Title: NAD-dependent protein deacetylase Sirt2 (Sirt2), Drosophila melanogaster [Q9I7I7]

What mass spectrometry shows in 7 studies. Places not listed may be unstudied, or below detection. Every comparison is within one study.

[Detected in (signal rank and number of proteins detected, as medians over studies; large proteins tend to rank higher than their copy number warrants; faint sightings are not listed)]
testis; rank 660 of 5700 (1 study)
prepupa; rank 2000 of 6900 (1 study)
head; rank 2200 of 5300 (3 studies, 2000 to 2400)

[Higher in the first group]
dissected guts of adult female Drosophila melanogaster; P. entomophila infection (16 h) vs uninfected: 2.3x (n=5)

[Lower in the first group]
midguts of w1118 Drosophila melanogaster animals; 0 h RPF vs -4 h RPF: 1.8x (n=4)